Chlorocebus sabaeus METAP2 – Methionine aminopeptidase 2

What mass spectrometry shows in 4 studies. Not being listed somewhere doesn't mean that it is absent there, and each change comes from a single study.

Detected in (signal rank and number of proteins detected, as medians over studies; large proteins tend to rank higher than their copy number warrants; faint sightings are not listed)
COS-7 cells: #1000 of 7900 (1 study)
Vero E6 cells (Chlorocebus sabaeus with Severe acute respiratory syndrome coronavirus 2): #950 of 4400 (3 studies, 740 to 1600)

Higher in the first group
SARS-CoV-2 infection (24 h) vs mock [Vero E6 African green monkey kidney cells]: 1.3-fold (n=3)